Title: CCT6B (T-complex protein 1 subunit zeta-2) in Bos taurus [F1MP48]

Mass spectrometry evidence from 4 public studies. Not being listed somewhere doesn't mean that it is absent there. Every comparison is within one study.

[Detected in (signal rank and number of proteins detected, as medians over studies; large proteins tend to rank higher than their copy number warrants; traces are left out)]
* cumulus cells; rank 530 of 2100 (1 study)
* sperm; rank 580 of 1700 (3 studies, 390 to 620)

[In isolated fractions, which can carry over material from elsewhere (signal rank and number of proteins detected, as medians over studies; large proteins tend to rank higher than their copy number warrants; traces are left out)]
* seminal plasma, extracellular vesicles; rank 370 of 1800 (1 study)